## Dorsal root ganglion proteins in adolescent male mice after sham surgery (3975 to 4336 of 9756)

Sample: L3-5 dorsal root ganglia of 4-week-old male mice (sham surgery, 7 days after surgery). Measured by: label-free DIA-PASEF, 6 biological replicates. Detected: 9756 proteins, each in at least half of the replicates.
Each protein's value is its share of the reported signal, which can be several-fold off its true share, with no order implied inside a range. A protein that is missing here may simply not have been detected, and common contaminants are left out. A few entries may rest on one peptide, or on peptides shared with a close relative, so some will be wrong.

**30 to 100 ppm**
A2m
Abca3
Abca6
Abcb8
Acad10
Acsl5
Actr3b
Actr5
Acy1
Adck1
Akap8l
Alox5ap
Amfr
Ankh
Ap3m2
Arhgap19
Arhgap31
Arhgef4/Arhgef9/Spata13
Arid1a
Armcx3
Ascc1
Ascc3
Atp6v1f
Atp6v1g2
Atp8a2
Aup1
B4gat1
Bcas2
Bcas3
Bche
Bcs1l
Becn1
Borcs5
Bscl2
C1qtnf3
C8g
Capn7
Caskin1
Caskin2
Cc2d1a
Ccdc88a
Ccdc9
Ccdc9b
Ccny
Cd2bp2
Cdc23
Cdh11
Cers1
Chchd2
Chkb
Cisd2
Cldn11
Clec2l
Clpx
Cmtm4
Cnn1
Cntnap2
Coa3
Colgalt2
Commd3
Commd7
Coq8a
Cox7a2l
Cpsf1
Crlf3
Cryzl2
Csrp2
Ctcf
Ctsh
Cuedc2
Cygb
Cyp2j6
D8Ertd738e
Dab2
Dap3
Dcxr
Ddhd1
Dgkg
Dhodh
Dlgap4
Dnah12
Dnajc18
Dock5
Dpm3
Dpy30
Dynll2
Ecsit
Efnb1
Ehhadh
Ehmt2
Ell
Elp2
Elp4
Emp2
Enpep
Eogt
Epb41l1
Esam
Exosc3
Fam20b
Fchsd2
Fgf12
Fmo5
Gale
Galnt1
Gan
Gatb
Get1
Gfra1
Gigyf2
Gipc1
Golt1b
Gpcpd1
Gpkow
Gpr107
Grb14
Gsdmd
Gtf3c4
H2-Q10
H6pd
Hacd2
Hcn2
Hecw1
Hfm1
Hk3
Hmbox1
Hs1bp3
Icam2
Ifit3
Ift22
Ik
Ikbkb
Il6st
Ilkap
Inpp5a
Itch
Itga3
Itpk1
Itpka
Ivns1abp
Jph3
Jtb
Katnb1
Kbtbd11
Kcna2
Kct2
Kiaa2013
Klc4
Kpna6
Lamtor4
Ldb2
Lemd2
Lrch1
Lrrc8a
Lrrc8c
Lsm14a
Lsm7
Mad1l1
Maip1
Man2b1
Manba
Map2k6
Map4k5
Mark2
Mast1
Memo1
Mest
Mettl26
Mndal
Mocs3
Mpdz
Mrpl10
Mrpl2
Mrpl21
Mrpl4
Mrpl43
Mrpl45
Mrpl50
Mrpl55
Mrps16
Mrps21
Mrps25
Mrps30
Msh2
Mtfr1l
Mtmr12
Myo9a
Naa20
Nat2
Nat8l
Ndufa3
Ndufaf4
Nemf
Nfic
Nmi
Nmral1
Nosip
Nudcd2
Nudt12
Nudt2
Nudt4
Numbl
Nup107
Nxf1
Ocrl
P2ry12
Pam
Paqr4
Parl
Parn
Parp3
Paxbp1
Pcbd2
Pdcd4
Pex3
Pfkfb2
Phf5a
Pigu
Pitpnm1
Pkp4
Plod1
Plrg1
Pnkd
Pnkp
Pnpo
Polr2b
Polr2c
Ppl
Ppm1e
Ppm1f
Ppp1r1c
Ppp2r1b
Prkdc
Procr
Prorsd1
Prpf3
Prpf40a
Prpf4b
Prrc2b
Ptprd/Ptprf
Ptprg
Ptprj
Ptprz1
Pts
Pwwp3a
Pxdn
Qsox1
Rab12
Rab31
Rab34
Rab39b
Rab5if
Rab9a
Rai14
Ralgapa1
Ranbp10
Ranbp9
Rapgef4
Rbbp5
Rbbp6
Rbm17
Rbm45
Reps2
Rgs6/Rgs7
Ric3
Rlbp1
Rnf214
Rundc3a
Saal1
Sars2
Scn1a
Scyl2
Selenoo
Selenot
Serpini1
Sfrp5
Sh3bp5l
Sipa1l1
Skt
Slc25a30
Slc25a33/Slc25a36
Slc35a3
Slc6a11
Smad1/Smad2/Smad3/…
Smarca4
Smarcb1
Smdt1
Smpd4
Snx16
Sorcs1
Sort1
Spats2
Spg7
Sphk2
Sptlc1
Srcin1
Srxn1
St6galnac1
Stab1
Stam2
Stambp
Stard3nl
Stau2
Stk10
Strbp
Stx6
Stxbp5
Stxbp5l
Sync
Syngap1
Syt2
Tacc1
Taok1
Tbc1d10a
Tbc1d13
Tbc1d15
Tbc1d22a
Tbce
Tbcel
Tbk1
Tecpr1
Timm29
Timm9
Tma7
Tmbim1
Tmem115
Tmem230
Tmem63c
Tomm20
Trabd
Trappc2l
Trim47
Trim56
Trim65
Triqk
Trpv1
Tsfm
Ttbk1
Ttc3
Tubgcp4
Ube2e1/Ube2e2/Ube2e3
Ube2e2/Ube2e3
Ube2g2
Umps
Uros
Usp24
Usp25
Usp39
Vangl1
Vldlr
Vps39
Washc1
Wdr12
Wdr13
Wdr48
Xrcc5
Yes1
Ythdc2
Zbtb7a
Znf22
Zng1
Zranb2